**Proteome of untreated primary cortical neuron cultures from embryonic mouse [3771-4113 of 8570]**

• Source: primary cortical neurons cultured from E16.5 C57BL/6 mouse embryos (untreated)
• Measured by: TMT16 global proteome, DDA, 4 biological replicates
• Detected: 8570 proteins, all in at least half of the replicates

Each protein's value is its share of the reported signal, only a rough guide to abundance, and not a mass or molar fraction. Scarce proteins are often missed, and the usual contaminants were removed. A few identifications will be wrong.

Raftlin (Rftn1): 63 ppm; Glycosaminoglycan xylosylkinase (Fam20b): 63 ppm; Oxysterol-binding protein-related protein 11 (Osbpl11): 63 ppm; Zinc finger protein 281 (Znf281): 63 ppm; HCLS1-binding protein 3 (Hs1bp3): 63 ppm; Adipocyte-related X-chromosome expressed sequence 2 (Arxes2/Arxes1): 63 ppm; Cell adhesion molecule 2 (Cadm2): 63 ppm; Ubiquitin-conjugating enzyme E2 H (Ube2h): 63 ppm; Ephrin type-A receptor 3 (Epha3): 63 ppm; Phosphopentomutase (Pgm2): 63 ppm; TRAF-type zinc finger domain-containing protein 1 (Trafd1): 63 ppm; 1-acyl-sn-glycerol-3-phosphate acyltransferase gamma (Agpat3): 63 ppm; Mediator of RNA polymerase II transcription subunit 17 (Med17): 63 ppm; Capping protein, Arp2/3 and myosin-I linker protein 2 (Carmil2): 63 ppm; Integrator complex subunit 13 (IntS13): 63 ppm; Partner of Y14 and mago (Pym1): 62 ppm; BolA-like protein 2 (Bola2): 62 ppm; Islet cell autoantigen 1-like protein (Ica1l): 62 ppm; Nuclear pore complex protein Nup85 (Nup85): 62 ppm.
Nitric oxide synthase-interacting protein (Nosip): 62 ppm; Lysine-specific demethylase PHF2 (Phf2): 62 ppm; Testican-1 (Spock1): 62 ppm; Copper chaperone for superoxide dismutase (Ccs): 62 ppm; RAF proto-oncogene serine/threonine-protein kinase (Raf1): 62 ppm; Arginine-hydroxylase NDUFAF5, mitochondrial (Ndufaf5): 62 ppm; Transcriptional repressor NF-X1 (Nfx1): 62 ppm; Serine/threonine-protein kinase STK11 (Stk11): 62 ppm; Tomoregulin-2 (Tmeff2): 62 ppm; Inactive tyrosine-protein kinase PEAK1 (Peak1): 62 ppm; Transcription factor JunB (Junb): 62 ppm; CDKN2A-interacting protein (Cdkn2aip): 62 ppm; GRB2-associated-binding protein 2 (Gab2): 62 ppm; Immunoglobulin superfamily member 8 (Igsf8): 62 ppm; B-cell CLL/lymphoma 7 protein family member A (Bcl7a): 62 ppm; Sodium- and chloride-dependent GABA transporter 3 (Slc6a11): 62 ppm; Prepronociceptin (Pnoc): 62 ppm; tRNA (guanine(27)-N(2))-dimethyltransferase (Trmt1l): 62 ppm; Large ribosomal subunit protein P1 (Rplp1): 62 ppm.
Rho GTPase-activating protein 44 (Arhgap44): 62 ppm; Volume-regulated anion channel subunit LRRC8D (Lrrc8d): 62 ppm; Activator of 90 kDa heat shock protein ATPase homolog 2 (Ahsa2): 62 ppm; Heterogeneous nuclear ribonucleoprotein H2 (Hnrnph2): 62 ppm; Glutathione S-transferase A4 (Gsta4): 62 ppm; Sorting nexin-13 (Snx13): 62 ppm; Solute carrier family 22 member 23 (Slc22a23): 62 ppm; NFX1-type zinc finger-containing protein 1 (Znfx1): 62 ppm; Negative elongation factor A (Nelfa): 62 ppm; Nuclear pore complex protein Nup133 (Nup133): 62 ppm; Dematin (Dmtn): 62 ppm; Peptidyl-prolyl cis-trans isomerase FKBP1A (Fkbp1a): 62 ppm; Chromobox protein homolog 1 (Cbx1): 62 ppm; CDP-diacylglycerol--glycerol-3-phosphate 3-phosphatidyltransferase, mitochondrial (Pgs1): 62 ppm; Protein canopy homolog 2 (Cnpy2): 61 ppm; SPARC-like protein 1 (Sparcl1): 61 ppm; Neuropilin and tolloid-like protein 2 (Neto2): 61 ppm; Sorting nexin-7 (Snx7): 61 ppm; U6 snRNA-associated Sm-like protein LSm2 (Lsm2): 61 ppm.
Large ribosomal subunit protein mL66 (Mrps18a): 61 ppm; Pescadillo homolog (Pes1): 61 ppm; Bone morphogenetic protein 1 (Bmp1): 61 ppm; GTP-binding protein Di-Ras1 (Diras1): 61 ppm; Aspartyl/asparaginyl beta-hydroxylase (Asph): 61 ppm; Janus kinase and microtubule-interacting protein 3 (Jakmip3): 61 ppm; Arf-GAP domain and FG repeat-containing protein 2 (Agfg2): 61 ppm; Voltage-dependent L-type calcium channel subunit beta-3 (Cacnb3): 61 ppm; C-X-C motif chemokine 14 (Cxcl14): 61 ppm; Fasciculation and elongation protein zeta-1 (Fez1): 61 ppm; Glutamate receptor ionotropic, delta-1 (Grid1): 61 ppm; Retinol dehydrogenase 13 (Rdh13): 61 ppm; Mediator of RNA polymerase II transcription subunit 12 (Med12): 61 ppm; Neudesin (Nenf): 61 ppm; Lysosomal protective protein (Ctsa): 61 ppm; WD repeat and FYVE domain-containing protein 1 (Wdfy1): 61 ppm; Protein KIBRA (Wwc1): 61 ppm; 45 kDa calcium-binding protein (Sdf4): 61 ppm; Ubiquitin carboxyl-terminal hydrolase CYLD (Cyld): 61 ppm.
RNA-binding protein MEX3D (Mex3d): 61 ppm; Formin-binding protein 4 (Fnbp4): 61 ppm; RNA-binding Raly-like protein (Ralyl): 61 ppm; N-alpha-acetyltransferase 30 (Naa30): 61 ppm; U5 small nuclear ribonucleoprotein 40 kDa protein (Snrnp40): 61 ppm; Nuclear receptor coactivator 1 (Ncoa1): 61 ppm; Rho guanine nucleotide exchange factor 18 (Arhgef18): 61 ppm; Ankyrin repeat domain 34A (Ankrd34a): 61 ppm; Neuropilin-1 (Nrp1): 61 ppm; Tumor protein D52-like 2 (Tpd52l2): 61 ppm; Actin-binding LIM protein 3 (Ablim3): 61 ppm; Zinc finger protein 330 (Znf330): 61 ppm; 7-methylguanosine phosphate-specific 5'-nucleotidase (Nt5c3b): 61 ppm; ADP-ribosylation factor 6 (Arf6): 61 ppm; High affinity cationic amino acid transporter 1 (Slc7a1): 61 ppm; Dolichyl-diphosphooligosaccharide--protein glycosyltransferase subunit TUSC3 (Tusc3): 61 ppm; Ceramide synthase 1 (Cers1): 61 ppm; Flap endonuclease 1 (Fen1): 61 ppm; Arginine/serine-rich protein PNISR (Pnisr): 61 ppm.
Pre-mRNA-processing factor 17 (Cdc40): 61 ppm; Trinucleotide repeat-containing gene 6A protein (Tnrc6a): 61 ppm; Adenosine deaminase (Ada): 61 ppm; NHS-like protein 2 (Nhsl2): 61 ppm; NCK-interacting protein with SH3 domain (Nckipsd): 60 ppm; Muscular LMNA-interacting protein (Mlip): 60 ppm; Protein kinase C and casein kinase II substrate protein 3 (Pacsin3): 60 ppm; Inositol-3-phosphate synthase 1 (Isyna1): 60 ppm; Transmembrane protein 130 (Tmem130): 60 ppm; Gasdermin-E (Gsdme): 60 ppm; Glutamyl-tRNA(Gln) amidotransferase subunit A, mitochondrial (Qrsl1): 60 ppm; Mitochondrial dynamics protein MID51 (Mief1): 60 ppm; Glycerol-3-phosphate phosphatase (Pgp): 60 ppm; Ragulator complex protein LAMTOR3 (Lamtor3): 60 ppm; tRNA (34-2'-O)-methyltransferase regulator WDR6 (Wdr6): 60 ppm; Alpha-1,3/1,6-mannosyltransferase ALG2 (Alg2): 60 ppm; Serine/arginine-rich splicing factor 12 (Srsf12): 60 ppm; Mediator of RNA polymerase II transcription subunit 23 (Med23): 60 ppm; E3 ubiquitin-protein ligase RNF25 (Rnf25): 60 ppm.
Integrin alpha-V (Itgav): 60 ppm; Nucleolar protein 4 (Nol4): 60 ppm; Large ribosomal subunit protein bL9m (Mrpl9): 60 ppm; Metastasis-associated protein MTA3 (Mta3): 60 ppm; Rab proteins geranylgeranyltransferase component A 1 (Chm): 60 ppm; Tropomodulin-1 (Tmod1): 60 ppm; NPC intracellular cholesterol transporter 2 (Npc2): 60 ppm; Phytanoyl-CoA hydroxylase-interacting protein (Phyhip): 60 ppm; RasGAP-activating-like protein 1 (Rasal1): 60 ppm; Serine/threonine-protein kinase 11-interacting protein (Stk11ip): 60 ppm; Bifunctional UDP-N-acetylglucosamine 2-epimerase/N-acetylmannosamine kinase (Gne): 60 ppm; Gamma-aminobutyric acid receptor subunit beta-1 (Gabrb1): 60 ppm; Adhesion G protein-coupled receptor B2 (Adgrb2): 60 ppm; AP-2 complex subunit sigma (Ap2s1): 60 ppm; Transmembrane protein 120A (Tmem120a): 60 ppm; NEDD4-binding protein 1 (N4bp1): 60 ppm; DNA-directed RNA polymerase (Polr3a): 60 ppm; Phosphatidylinositol glycan anchor biosynthesis, class G (Pigg): 60 ppm; Death-associated protein kinase 1 (Dapk1): 60 ppm.
Sodium/hydrogen exchanger 6 (Slc9a6): 60 ppm; E3 ubiquitin-protein ligase SH3RF3 (Sh3rf3): 60 ppm; Multiple C2 and transmembrane domain-containing protein 1 (Mctp1): 60 ppm; Protein tweety homolog 3 (Ttyh3): 60 ppm; Synaptic vesicle 2-related protein (Svop): 60 ppm; Ras-specific guanine nucleotide-releasing factor RalGPS1 (Ralgps1): 60 ppm; Zinc finger protein 346 (Znf346): 60 ppm; REST corepressor 3 (Rcor3): 60 ppm; Small ubiquitin-related modifier 1 (Sumo1): 59 ppm; Transmembrane protein 9B (Tmem9b): 59 ppm; Nucleoporin NDC1 (Ndc1): 59 ppm; Optineurin (Optn): 59 ppm; T-box brain protein 1 (Tbr1): 59 ppm; Mitochondrial ribonuclease P catalytic subunit (Prorp): 59 ppm; Uncharacterized protein KIAA0825 homolog (Q3UPC7): 59 ppm; Mediator of RNA polymerase II transcription subunit 10 (Med10): 59 ppm; Zinc finger protein 830 (Znf830): 59 ppm; Protein transport protein Sec23B (Sec23b): 59 ppm; Lipoyl synthase, mitochondrial (Lias): 59 ppm.
Peflin (Pef1): 59 ppm; Inactive C-alpha-formylglycine-generating enzyme 2 (Sumf2): 59 ppm; NADH dehydrogenase [ubiquinone] 1 alpha subcomplex subunit 11 (Ndufa11): 59 ppm; Signal peptide peptidase (Hm13): 59 ppm; Conserved oligomeric Golgi complex subunit 6 (Cog6): 59 ppm; Protein Wnt-5a (Wnt5a): 59 ppm; Prostaglandin E synthase 3 (Ptges3): 59 ppm; Nucleosome assembly protein 1-like 5 (Nap1l5): 59 ppm; Protein arginine N-methyltransferase 3 (Prmt3): 59 ppm; Catenin alpha-1 (Ctnna1): 59 ppm; Choline-phosphate cytidylyltransferase A (Pcyt1a): 59 ppm; Charged multivesicular body protein 6 (Chmp6): 59 ppm; Egl nine homolog 1 (Egln1): 59 ppm; Guanine nucleotide-binding protein subunit beta-5 (Gnb5): 59 ppm; RNA-binding motif protein, X chromosome (Rbmx): 59 ppm; Glyoxylate reductase/hydroxypyruvate reductase (Grhpr): 59 ppm; Anoctamin-6 (Ano6): 59 ppm; Thioredoxin reductase 2, mitochondrial (Txnrd2): 59 ppm; Proline-rich transmembrane protein 3 (Prrt3): 59 ppm.
Unconventional myosin-XVI (Myo16): 59 ppm; TRPM8 channel-associated factor 1 (Tcaf1): 59 ppm; DnaJ homolog subfamily C member 17 (Dnajc17): 59 ppm; ATP-dependent RNA helicase DDX51 (Ddx51): 59 ppm; E3 ubiquitin-protein ligase UBR1 (Ubr1): 59 ppm; StAR-related lipid transfer protein 7, mitochondrial (Stard7): 59 ppm; Short-chain specific acyl-CoA dehydrogenase, mitochondrial (Acads): 59 ppm; Sorting nexin-29 (Snx29): 59 ppm; Lysosomal acid phosphatase (Acp2): 59 ppm; Protein unc-119 homolog A (Unc119): 59 ppm; Protein-lysine N-trimethyltransferase SMYD5 (Smyd5): 59 ppm; Calsyntenin-1 (Clstn1): 59 ppm; Ectopic P granules protein 5 homolog (Epg5): 59 ppm; Voltage-gated delayed rectifier potassium channel KCNH1 (Kcnh1): 59 ppm; U3 small nucleolar ribonucleoprotein protein IMP4 (Imp4): 58 ppm; Probable cysteine--tRNA ligase, mitochondrial (Cars2): 58 ppm; Protein phosphatase 1L (Ppm1l): 58 ppm; Transmembrane protein 222 (Tmem222): 58 ppm; Glutathione reductase, mitochondrial (Gsr): 58 ppm.
Protein ELFN1 (Elfn1): 58 ppm; Cell cycle progression protein 1 (Ccpg1): 58 ppm; Actin-binding protein WASF3 (Wasf3): 58 ppm; GRAM domain-containing protein 4 (Gramd4): 58 ppm; Vesicle transport protein SEC20 (Bnip1): 58 ppm; Thioredoxin domain-containing protein 16 (Txndc16): 58 ppm; Bcl-2-like protein 2 (Gm20521): 58 ppm; DDB1- and CUL4-associated factor 7 (Dcaf7): 58 ppm; Metabotropic glutamate receptor 2 (Grm2): 58 ppm; BR serine/threonine kinase 2 (Brsk2): 58 ppm; Nuclear cap-binding protein subunit 3 (Ncbp3): 58 ppm; Large ribosomal subunit protein mL51 (Mrpl51): 58 ppm; Activating signal cointegrator 1 complex subunit 2 (Ascc2): 58 ppm; Chromogranin-A (Chga): 58 ppm; Pre-mRNA-splicing factor 18 (Prpf18): 58 ppm; Alpha-1,2-mannosyltransferase ALG9 (Alg9): 58 ppm; Mitochondrial import receptor subunit TOM40B (Tomm40l): 58 ppm; Galectin-1 (Lgals1): 58 ppm; Sodium- and chloride-dependent creatine transporter 1 (Slc6a8): 58 ppm.
Receptor-type tyrosine-protein phosphatase T (Ptprt): 58 ppm; Coiled-coil domain-containing protein 120 (Ccdc120): 58 ppm; Proprotein convertase subtilisin/kexin type 5 (Pcsk5): 58 ppm; Protein SCO2 homolog, mitochondrial (Sco2): 58 ppm; Utrophin (Utrn): 58 ppm; E3 ubiquitin-protein ligase HECW1 (Hecw1): 58 ppm; Chronophin (Pdxp): 58 ppm; MAP/microtubule affinity-regulating kinase 4 (Mark4): 58 ppm; Conserved oligomeric Golgi complex subunit 8 (Cog8): 58 ppm; Small ribosomal subunit protein uS10 (Rps20): 58 ppm; Hepatocyte growth factor receptor (Met): 58 ppm; Zinc finger and BTB domain-containing protein 18 (Zbtb18): 57 ppm; Lysophosphatidylcholine acyltransferase 1 (Lpcat1): 57 ppm; DDB1- and CUL4-associated factor 5 (Dcaf5): 57 ppm; Protein arginine N-methyltransferase 8 (Prmt8): 57 ppm; ATP-dependent RNA helicase DDX24 (Ddx24): 57 ppm; Jupiter microtubule associated homolog 1 (Jpt1): 57 ppm; PIH1 domain-containing protein 1 (Pih1d1): 57 ppm; Signal recognition particle 14 kDa protein (Srp14): 57 ppm.
Spartin (Spart): 57 ppm; Calmegin (Clgn): 57 ppm; Bcl-2-like protein 13 (Bcl2l13): 57 ppm; Protein transport protein Sec61 subunit alpha isoform 1 (Sec61a1): 57 ppm; E3 ubiquitin-protein ligase ZNRF2 (Znrf2): 57 ppm; Pre-rRNA-processing protein TSR1 homolog (Tsr1): 57 ppm; Protein Daple (Ccdc88c): 57 ppm; Branched-chain-amino-acid aminotransferase, mitochondrial (Bcat2): 57 ppm; Transmembrane protein 132B (Tmem132b): 57 ppm; Tubulinyl-Tyr carboxypeptidase 1 (Vash1): 57 ppm; Methylmalonic aciduria type A homolog, mitochondrial (Mmaa): 57 ppm; GDP-fucose protein O-fucosyltransferase 4 (Fut11): 57 ppm; Laminin subunit alpha-5 (Lama5): 57 ppm; Autophagy-related protein 2 homolog A (Atg2a): 57 ppm; Acyl-CoA dehydrogenase family member 11 (Acad11): 57 ppm; RNA exonuclease 4 (Rexo4): 57 ppm; Regulator of G-protein signaling 10 (Rgs10): 57 ppm; U2 small nuclear ribonucleoprotein auxiliary factor 35 kDa subunit-related protein 2-like (Zrsr2-ps1): 57 ppm; Ethanolamine kinase 1 (Etnk1): 57 ppm.
PDZ and LIM domain protein 3 (Pdlim3): 57 ppm; Serine/threonine-protein kinase LATS1 (Lats1): 57 ppm; Gremlin-2 (Grem2): 57 ppm; SUZ RNA-binding domain-containing (Szrd1): 57 ppm; Transmembrane anterior posterior transformation protein 1 (Tapt1): 57 ppm; Synapsin-3 (Syn3): 57 ppm; Serine/threonine-protein kinase 25 (Stk25): 57 ppm; Double-stranded RNA-specific editase 1 (Adarb1): 56 ppm; Interactor protein for cytohesin exchange factors 1 (Ipcef1): 56 ppm; Geranylgeranyl pyrophosphate synthase (Ggps1): 56 ppm; Protein HID1 (Hid1): 56 ppm; Cytochrome c oxidase subunit NDUFA4 (Ndufa4): 56 ppm; Serine/threonine-protein kinase PLK2 (Plk2): 56 ppm; Protein FAM234B (Fam234b): 56 ppm; Beta-1,4-galactosyltransferase 7 (B4galt7): 56 ppm; Sorbitol dehydrogenase (Sord): 56 ppm; Quinone oxidoreductase (Cryz): 56 ppm; Translation machinery-associated protein 7 (Tma7): 56 ppm; Gamma-tubulin complex component 2 (Tubgcp2): 56 ppm.
Excitatory amino acid transporter 3 (Slc1a1): 56 ppm; Serine/threonine-protein kinase Nek7 (Nek7): 56 ppm; TGF-beta-activated kinase 1 and MAP3K7-binding protein 1 (Tab1): 56 ppm; Phosphatidylinositol 3,4,5-trisphosphate-dependent Rac exchanger 1 protein (Prex1): 56 ppm; Spliceosome-associated protein CWC27 homolog (Cwc27): 56 ppm; Lysocardiolipin acyltransferase 1 (Lclat1): 56 ppm; Deoxyribonuclease TATDN1 (Tatdn1): 56 ppm; Ras-related protein Ral-B (Ralb): 56 ppm; Mesoderm-specific transcript protein (Mest): 56 ppm; PEX5-related protein (Pex5l): 56 ppm; DnaJ homolog subfamily C member 10 (Dnajc10): 56 ppm; Mothers against decapentaplegic homolog 4 (Smad4): 56 ppm; Activating transcription factor 7-interacting protein 1 (Atf7ip): 56 ppm; BSD domain-containing protein 1 (Bsdc1): 56 ppm; Insulin-like growth factor 1 receptor (Igf1r): 56 ppm; Deubiquitinase OTUD6B (Otud6b): 56 ppm; Novel acetylcholine receptor chaperone (Tmem35a): 56 ppm; 1-acyl-sn-glycerol-3-phosphate acyltransferase alpha (Agpat1): 56 ppm; AT-rich interactive domain-containing protein 4B (Arid4b): 56 ppm.
Sulfotransferase 4A1 (Sult4a1): 56 ppm; Protein GPR107 (Gpr107): 56 ppm; Guanine nucleotide-binding protein G(I)/G(S)/G(T) subunit beta-2 (Gnb2): 56 ppm; Ankycorbin (Rai14): 56 ppm; SH3 domain-binding protein 5 (Sh3bp5): 56 ppm; Glycolipid transfer protein (Gltp): 56 ppm; Tryptophan--tRNA ligase, mitochondrial (Wars2): 56 ppm; Rapamycin-insensitive companion of mTOR (Rictor): 56 ppm; CDP-diacylglycerol--inositol 3-phosphatidyltransferase (Cdipt): 56 ppm; Ankyrin repeat and IBR domain-containing protein 1 (Ankib1): 55 ppm; L-fucose kinase (Fcsk): 55 ppm; Probable ATP-dependent RNA helicase DDX41 (Ddx41): 55 ppm; GDNF family receptor alpha-2 (Gfra2): 55 ppm; Protocadherin-19 (Pcdh19): 55 ppm; Glutaryl-CoA dehydrogenase, mitochondrial (Gcdh): 55 ppm; Mitochondrial-processing peptidase subunit alpha (Pmpca): 55 ppm; Neuronal membrane glycoprotein M6-b (Gpm6b): 55 ppm; Transcription factor 4 (Tcf4): 55 ppm; Leucine-rich repeat-containing protein 58 (Lrrc58): 55 ppm.
Junctophilin-1 (Jph1): 55 ppm; TNFAIP3-interacting protein 1 (Tnip1): 55 ppm; Calponin-2 (Cnn2): 55 ppm; Thioredoxin-related transmembrane protein 1 (Tmx1): 55 ppm; Thymidylate kinase (Dtymk): 55 ppm; Soluble lamin-associated protein of 75 kDa (Fam169a): 55 ppm; Bromodomain-containing protein 1 (Brd1): 55 ppm; Mediator of RNA polymerase II transcription subunit 30 (Med30): 55 ppm; Volume-regulated anion channel subunit LRRC8A (Lrrc8a): 55 ppm; Semaphorin-4G (Sema4g): 55 ppm; Zinc finger MYM-type protein 3 (Zmym3): 55 ppm; E3 ubiquitin-protein ligase AMFR (Amfr): 55 ppm; Exosome complex exonuclease RRP42 (Exosc7): 55 ppm; Multiple inositol polyphosphate phosphatase 1 (Minpp1): 55 ppm; Proteasome assembly chaperone 1 (Psmg1): 55 ppm; Nucleoporin NUP188 (Nup188): 55 ppm; Wings apart-like protein homolog (Wapl): 55 ppm; Ephrin-B2 (Efnb2): 55 ppm; SAP30-binding protein (Sap30bp): 55 ppm.
Excitatory amino acid transporter 2 (Slc1a2): 55 ppm; DET1- and DDB1-associated protein 1 (Dda1): 55 ppm; Mitochondrial intermembrane space import and assembly protein 40 (Chchd4): 55 ppm; Regulation of nuclear pre-mRNA domain-containing protein 1A (Rprd1a): 55 ppm; COP9 signalosome complex subunit 7b (Cops7b): 55 ppm; Thioredoxin domain-containing protein 11 (Txndc11): 54 ppm; Mediator of RNA polymerase II transcription subunit 15 (Med15): 54 ppm; Serine/threonine-protein kinase 38 (Stk38): 54 ppm; Large ribosomal subunit protein bL34m (Mrpl34): 54 ppm; Zinc finger protein 771 (Znf771): 54 ppm; Delta(24)-sterol reductase (Dhcr24): 54 ppm; Protein virilizer homolog (Virma): 54 ppm; Target of Myb1 membrane trafficking protein (Tom1): 54 ppm; Pre-mRNA-splicing factor 38B (Prpf38b): 54 ppm; Alanine aminotransferase 2 (Gpt2): 54 ppm; UMP-CMP kinase 2, mitochondrial (Cmpk2): 54 ppm; RNA polymerase II subunit A C-terminal domain phosphatase SSU72 (Ssu72): 54 ppm; Mitochondrial outer membrane protein SLC25A46 (Slc25a46): 54 ppm; Arf-GAP with GTPase, ANK repeat and PH domain-containing protein 3 (Agap3): 54 ppm.
Lysosomal phospholipase A and acyltransferase (Pla2g15): 54 ppm.